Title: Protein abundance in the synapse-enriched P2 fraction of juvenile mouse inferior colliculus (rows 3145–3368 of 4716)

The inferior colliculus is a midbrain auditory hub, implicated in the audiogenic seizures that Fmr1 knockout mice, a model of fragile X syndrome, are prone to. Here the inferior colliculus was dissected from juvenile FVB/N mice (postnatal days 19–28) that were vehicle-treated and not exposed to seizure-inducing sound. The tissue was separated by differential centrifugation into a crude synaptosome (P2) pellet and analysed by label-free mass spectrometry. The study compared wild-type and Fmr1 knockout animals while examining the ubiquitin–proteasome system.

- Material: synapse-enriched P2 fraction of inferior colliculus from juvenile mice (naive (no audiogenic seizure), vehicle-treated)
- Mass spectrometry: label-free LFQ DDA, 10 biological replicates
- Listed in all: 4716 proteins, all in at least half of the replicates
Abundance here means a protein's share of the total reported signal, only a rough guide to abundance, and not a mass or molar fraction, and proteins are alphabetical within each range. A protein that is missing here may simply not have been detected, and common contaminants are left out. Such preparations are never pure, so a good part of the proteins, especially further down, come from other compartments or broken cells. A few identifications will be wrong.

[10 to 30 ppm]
Symbol	Name	Usual location
Aarsd1	Alanyl-tRNA editing protein Aarsd1	cytoplasm
Aass	Alpha-aminoadipic semialdehyde synthase, mitochondrial	mitochondrion
Abcd2	ATP-binding cassette sub-family D member 2	peroxisome
Abcf3	ATP-binding cassette sub-family F member 3	
Acbd5	Acyl-CoA-binding domain-containing protein 5	
Ache	Acetylcholinesterase	synapse and secreted
Acp2	Lysosomal acid phosphatase	lysosome
Acsf3	Malonate--CoA ligase ACSF3, mitochondrial	mitochondrion
Adam10	Disintegrin and metalloproteinase domain-containing protein 10	cell membrane and Golgi
Adcy3	Adenylate cyclase type 3	cell membrane and cell projection
Adcy8	Adenylate cyclase type 8	cell membrane and basolateral cell membrane
Adcyap1	Pituitary adenylate cyclase-activating polypeptide	secreted
Adi1	Acireductone dioxygenase	cytoplasm and nucleus
Afg1l	AFG1-like ATPase	mitochondrion
Alg5	Dolichyl-phosphate beta-glucosyltransferase	endoplasmic reticulum
Ankfy1	Rabankyrin-5	cytoplasm and endosome membrane
Ankmy2	Ankyrin repeat and MYND domain-containing protein 2	cell projection and cilium
Apba2	Amyloid-beta A4 precursor protein-binding family A member 2	
Apod	Apolipoprotein D	secreted
Arfgef3	Brefeldin A-inhibited guanine nucleotide-exchange protein 3	cytoplasmic vesicle and secretory vesicle
Arhgap21	Rho GTPase-activating protein 21	Golgi and cell junction
Arhgap23	Rho GTPase-activating protein 23	
Armcx3	Armadillo repeat-containing X-linked protein 3	mitochondrion and cytoplasm
Armt1	Damage-control phosphatase ARMT1	
Atg2b	Autophagy-related protein 2 homolog B	preautophagosomal structure membrane and lipid droplet
Atg4b	Cysteine protease ATG4B	cytoplasm and cytosol
Atl3	Atlastin-3	endoplasmic reticulum
Atp6ap2	Renin receptor	endoplasmic reticulum and lysosome
Bcat2	Branched-chain-amino-acid aminotransferase, mitochondrial	mitochondrion
Birc6	Dual E2 ubiquitin-conjugating enzyme/E3 ubiquitin-protein ligase BIRC6	Golgi and endosome
Bmpr2	Bone morphogenetic protein receptor type-2	cell membrane
Bpnt2	Golgi-resident adenosine 3',5'-bisphosphate 3'-phosphatase	Golgi
Brinp1	BMP/retinoic acid-inducible neural-specific protein 1	cytoplasm
Brinp2	BMP/retinoic acid-inducible neural-specific protein 2	secreted
Cacnb1	Voltage-dependent L-type calcium channel subunit beta-1	cell membrane and sarcolemma
Camsap1	Calmodulin-regulated spectrin-associated protein 1	cytoplasm and cytoskeleton
Carhsp1	Calcium-regulated heat stable protein 1	cytoplasm and p-body
Casp3	Caspase-3	cytoplasm
Cbr4	3-oxoacyl-[acyl-carrier-protein] reductase	mitochondrion
Cbx3	Chromobox protein homolog 3	nucleus
Ccdc124	Coiled-coil domain-containing protein 124	cytoplasm and cytoskeleton
Ccdc51	Mitochondrial potassium channel	mitochondrion
Cdk18	Cyclin-dependent kinase 18	
Cfap36	Cilia- and flagella-associated protein 36	nucleus and cytoplasm
Cfap54	Cilia- and flagella-associated protein 54	cytoplasm and cytoskeleton
Clic1	Chloride intracellular channel protein 1	nucleus and cytoplasm
Clmn	Calmin	membrane and cytoplasm
Cnnm3	Metal transporter CNNM3	cell membrane
Cnot3	CCR4-NOT transcription complex subunit 3	nucleus and cytoplasm
Commd4	COMM domain-containing protein 4	cytoplasm and nucleus
Commd7	COMM domain-containing protein 7	cytoplasmic vesicle
Cops7b	COP9 signalosome complex subunit 7b	cytoplasm and nucleus
Coq3	Ubiquinone biosynthesis O-methyltransferase, mitochondrial	mitochondrion
Coro2a	Coronin-2A	
Coro7	Coronin-7	Golgi and cytoplasmic vesicle
Cracdl	Capping protein inhibiting regulator of actin like	
Crbn	Protein cereblon	cytoplasm and nucleus
Csmd2	CUB and Sushi multiple domains 2	
Cstf2	Cleavage stimulation factor subunit 2	nucleus
Cul4b	Cullin-4B	cytoplasm and nucleus
Cyld	Ubiquitin carboxyl-terminal hydrolase CYLD	cytoplasm and perinuclear region
Dcc	Netrin receptor DCC	membrane
Dcps	m7GpppX diphosphatase	cytoplasm and nucleus
Ddhd2	Triacylglycerol hydrolase DDHD2	cytoplasm and cytosol
Dhrs13	Dehydrogenase/reductase SDR family member 13	secreted
Dhx15	ATP-dependent RNA helicase DHX15	nucleus and nucleolus
Dlgap1	Disks large-associated protein 1	cell membrane and postsynaptic density
Dnal1	Dynein axonemal light chain 1	cytoplasm and cytoskeleton
Dock1	Dedicator of cytokinesis protein 1	cytoplasm and membrane
Dtymk	Thymidylate kinase	
Eif2b3	Translation initiation factor eIF2B subunit gamma	
Eif2b4	Translation initiation factor eIF2B subunit delta	cytoplasm and cytosol
Eif6	Eukaryotic translation initiation factor 6	cytoplasm and nucleus
Elapor1	Endosome/lysosome-associated apoptosis and autophagy regulator 1	cell membrane and late endosome membrane
Eps8	Epidermal growth factor receptor kinase substrate 8	cytoplasm and cell cortex
Exoc6b	Exocyst complex component 6B	
Fads1	Acyl-CoA (8-3)-desaturase	endoplasmic reticulum and mitochondrion
Faf1	FAS-associated factor 1	nucleus
Fam171b	Protein FAM171B	cytoplasmic granule and membrane
Fgg	Fibrinogen gamma chain	secreted
Fibp	Acidic fibroblast growth factor intracellular-binding protein	nucleus and endomembrane system
Fig4	Polyphosphoinositide phosphatase	endosome membrane
Fkbp5	Peptidyl-prolyl cis-trans isomerase FKBP5	cytoplasm and nucleus
Fmn2	Formin-2	cytoplasm and cytoskeleton
Fnbp1l	Formin-binding protein 1-like	cytoplasm and cytoskeleton
Fndc3a	Fibronectin type-III domain-containing protein 3A	Golgi
Fnta	Protein farnesyltransferase/geranylgeranyltransferase type-1 subunit alpha	
Fsd1l	FSD1-like protein	
Git2	ARF GTPase-activating protein GIT2	
Gkap1	G kinase-anchoring protein 1	Golgi
Glb1	Beta-galactosidase	lysosome
Gm56451	Predicted gene, 56451	
Gnpat	Dihydroxyacetone phosphate acyltransferase	peroxisome
Gorasp2	Golgi reassembly-stacking protein 2	Golgi and endoplasmic reticulum
Gria4	Glutamate receptor 4	cell membrane and postsynaptic cell membrane
Grm2	Metabotropic glutamate receptor 2	cell membrane and synapse
Gsdme	Gasdermin-E	cell membrane and cytoplasm
H1f10	H1 histone family, member X	
Ica1	Islet cell autoantigen 1	cytoplasm and cytosol
Ift22	Intraflagellar transport protein 22 homolog	cell projection and cilium
Il1rap	Interleukin-1 receptor accessory protein	cell membrane and secreted
Inpp5f	Phosphatidylinositide phosphatase SAC2	membrane and clathrin-coated pit
Itgb2	Integrin beta-2	cell membrane and membrane raft
Itpr1	Inositol 1,4,5-trisphosphate-gated calcium channel ITPR1	endoplasmic reticulum and cytoplasmic vesicle
Jam2	Junctional adhesion molecule B	cell membrane and cell junction
Jam3	Junctional adhesion molecule C	cell membrane and cell junction
Kbtbd11	Kelch repeat and BTB domain-containing protein 11	
Kcna4	Potassium voltage-gated channel subfamily A member 4	cell membrane and cell projection
Lars2	Probable leucine--tRNA ligase, mitochondrial	mitochondrion
Lcmt1	Leucine carboxyl methyltransferase 1	
Lgals1	Galectin-1	secreted and extracellular space
Lman2l	VIP36-like protein	endoplasmic reticulum and Golgi
Lrfn5	Leucine-rich repeat and fibronectin type-III domain-containing protein 5	membrane
Lrig1	Leucine-rich repeats and immunoglobulin-like domains protein 1	cell membrane
Lrrc47	Leucine-rich repeat-containing protein 47	
Luzp2	Leucine zipper protein 2	secreted
Lyrm1	LYR motif-containing protein 1	
Magi2	Membrane-associated guanylate kinase, WW and PDZ domain-containing protein 2	cytoplasm and late endosome
Mat2b	Methionine adenosyltransferase 2 subunit beta	
Mcat	Malonyl-CoA-acyl carrier protein transacylase, mitochondrial	mitochondrion
Mcrip1	Mapk-regulated corepressor-interacting protein 1	nucleus and cytoplasm
Mfsd6	Major facilitator superfamily domain containing 6	
Mix23	Protein MIX23	
Mlst8	Target of rapamycin complex subunit LST8	lysosome and cytoplasm
Mogs	Mannosyl-oligosaccharide glucosidase	endoplasmic reticulum
Mrpl27	Large ribosomal subunit protein bL27m	mitochondrion
Mrpl30	Large ribosomal subunit protein uL30m	mitochondrion
Mrpl50	Large ribosomal subunit protein mL50	mitochondrion
Mrpl52	Large ribosomal subunit protein mL52	mitochondrion
Mrps11	Small ribosomal subunit protein uS11m	mitochondrion
Mrps9	Small ribosomal subunit protein uS9m	mitochondrion
Mtmr1	Phosphatidylinositol-3-phosphate phosphatase MTMR1	cell membrane and cytoplasm
Mtres1	Mitochondrial transcription rescue factor 1	mitochondrion
Mycbp2	E3 ubiquitin-protein ligase MYCBP2	nucleus and cell projection
Nagk	N-acetyl-D-glucosamine kinase	
Nbas	Neuroblastoma amplified sequence	
Ndufaf1	Complex I intermediate-associated protein 30, mitochondrial	mitochondrion
Nedd4l	E3 ubiquitin-protein ligase NEDD4-like	cytoplasm and Golgi
Nit1	Deaminated glutathione amidase	mitochondrion and cytoplasm
Nmral1	NmrA-like family domain-containing protein 1	cytoplasm and perinuclear region
Nptxr	Neuronal pentraxin receptor	membrane
Nrbp2	Nuclear receptor-binding protein 2	cytoplasm
Nt5c2	Cytosolic purine 5'-nucleotidase	cytoplasm and cytosol
Ntng1	Netrin-G1	cell membrane
Nudcd2	NudC domain-containing protein 2	chromosome and centromere
Nudt3	Diphosphoinositol polyphosphate phosphohydrolase 1	cytoplasm and nucleus
Osbpl2	Oxysterol-binding protein-related protein 2	cytoplasm and cytosol
Ostf1	Osteoclast-stimulating factor 1	cytoplasm
Pag1	Phosphoprotein associated with glycosphingolipid-enriched microdomains 1	cell membrane
Pbdc1	Protein PBDC1	
Pds5b	Sister chromatid cohesion protein PDS5 homolog B	nucleus
Pik3c2a	Phosphatidylinositol 4-phosphate 3-kinase C2 domain-containing subunit alpha	cell membrane and cytoplasmic vesicle
Pnkd	Probable thioesterase PNKD	cell membrane and mitochondrion
Pnma8b	PNMA family member 8B	
Pnoc	Prepronociceptin	secreted
Ppp1r11	E3 ubiquitin-protein ligase PPP1R11	
Prps2	Ribose-phosphate pyrophosphokinase 2	
Psme2	Proteasome activator complex subunit 2	
Pten	Phosphatidylinositol 3,4,5-trisphosphate 3-phosphatase and dual-specificity protein phosphatase PTEN	cytoplasm and nucleus
Ptk2b	Protein-tyrosine kinase 2-beta	cytoplasm and perinuclear region
Ptms	Parathymosin	
Ptpn9	Tyrosine-protein phosphatase non-receptor type 9	cytoplasm
Ptprf	Receptor-type tyrosine-protein phosphatase F	membrane
Ptprj	Receptor-type tyrosine-protein phosphatase eta	cell membrane and cell projection
Ptrhd1	Putative peptidyl-tRNA hydrolase PTRHD1	
Rab39a	Ras-related protein Rab-39A	cell membrane and cytoplasmic vesicle
Rbm39	RNA-binding protein 39	nucleus
Reps2	RalBP1-associated Eps domain-containing protein 2	cytoplasm
Ric8a	Chaperone Ric-8A	cytoplasm and cell cortex
Rmc1	Regulator of MON1-CCZ1 complex	lysosome and late endosome membrane
Rtn4ip1	NAD(P)H oxidoreductase RTN4IP1, mitochondrial	mitochondrion
Rufy2	RUN and FYVE domain-containing protein 2	nucleus
Rusf1	RUS family member 1	membrane
S1pr1	Sphingosine 1-phosphate receptor 1	cell membrane and endosome
Sar1b	Small COPII coat GTPase SAR1B	endoplasmic reticulum and Golgi
Scn8a	Sodium channel protein type 8 subunit alpha	cell membrane and cell projection
Sco1	Protein SCO1 homolog, mitochondrial	mitochondrion
Scyl1	N-terminal kinase-like protein	cytoplasm and cytoskeleton
Sec23ip	SEC23-interacting protein	cytoplasmic vesicle and copii-coated vesicle membrane
Sf3b1	Splicing factor 3B subunit 1	nucleus
Sf3b5	Splicing factor 3B subunit 5	nucleus
Sh3bgrl	Adapter Sh3bgrl	cytoplasm and cytosol
Slc24a2	Sodium/potassium/calcium exchanger 2	cell membrane
Slc25a33	Solute carrier family 25 member 33	mitochondrion
Smim20	Small integral membrane protein 20	mitochondrion and secreted
Smpd1	Sphingomyelin phosphodiesterase	lysosome and lipid droplet
Spg7	Mitochondrial inner membrane m-AAA protease component paraplegin	mitochondrion
Spryd7	SPRY domain-containing protein 7	
Spta1	Spectrin alpha chain, erythrocytic 1	cytoplasm and cytoskeleton
Srpk1	SRSF protein kinase 1	cytoplasm and nucleus
Ssb	Lupus La protein homolog	nucleus
Stat3	Signal transducer and activator of transcription 3	cytoplasm and nucleus
Stk32c	Serine/threonine-protein kinase 32C	
Stx5	Syntaxin-5	endoplasmic reticulum and Golgi
Suox	Sulfite oxidase, mitochondrial	mitochondrion
Surf1	Surfeit locus protein 1	mitochondrion
Sv2c	Synaptic vesicle glycoprotein 2C	cytoplasmic vesicle and secretory vesicle
Timm17b/Timm17a	Mitochondrial import inner membrane translocase subunit Tim17-B	mitochondrion
Tkfc	Triokinase/FMN cyclase	
Tm9sf2	Transmembrane 9 superfamily member 2	endosome membrane and Golgi
Tmco1	Calcium load-activated calcium channel	endoplasmic reticulum and Golgi
Tmed4	Transmembrane emp24 domain-containing protein 4	endoplasmic reticulum
Tmt1a	Methyltransferase like 7A1	
Tnpo2	Transportin-2	cytoplasm and nucleus
Tnpo3	Transportin-3	nucleus and cytoplasm
Trappc2	Trafficking protein particle complex subunit 2	cytoplasm and perinuclear region
Ttc39c	Tetratricopeptide repeat protein 39C	
Tusc2	Tumor suppressor candidate 2	
Ube2k	Ubiquitin-conjugating enzyme E2 K	cytoplasm
Ubr3	E3 ubiquitin-protein ligase UBR3	membrane
Uchl5	Ubiquitin carboxyl-terminal hydrolase isozyme L5	cytoplasm and nucleus
Usp46	Ubiquitin carboxyl-terminal hydrolase 46	cytoplasm
Vps25	Vacuolar protein-sorting-associated protein 25	cytoplasm and endosome membrane
Vps37c	Vacuolar protein sorting-associated protein 37C	late endosome membrane
Vps8	Vacuolar protein sorting-associated protein 8 homolog	
Washc4	WASH complex subunit 4	early endosome
Wdfy3	WD repeat and FYVE domain-containing protein 3	nucleus and cytoplasm
Wdr44	WD repeat-containing protein 44	cytoplasm and cytosol
Wnk2	Serine/threonine-protein kinase WNK2	cytoplasm and cell membrane
Wwox	WW domain-containing oxidoreductase	cytoplasm and nucleus
Wwp1	NEDD4-like E3 ubiquitin-protein ligase WWP1	cytoplasm and cell membrane
Zdhhc5	Palmitoyltransferase ZDHHC5	cell membrane
Znf207	BUB3-interacting and GLEBS motif-containing protein ZNF207	nucleus and chromosome
Zyg11b	Protein zyg-11 homolog B	